Title: hacd2 – Very-long-chain (3R)-3-hydroxyacyl-CoA dehydratase, Danio rerio

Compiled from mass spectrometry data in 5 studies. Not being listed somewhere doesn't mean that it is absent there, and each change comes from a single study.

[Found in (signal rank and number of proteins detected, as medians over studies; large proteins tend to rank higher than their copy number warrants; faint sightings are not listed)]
- liver | no. 970 of 5200 (1 study)
- eye | no. 1800 of 2700 (1 study)
- atrium | no. 3200 of 5300 (1 study)
- larval trunk | no. 4000 of 6800 (1 study)
- larva | no. 4100 of 6000 (1 study)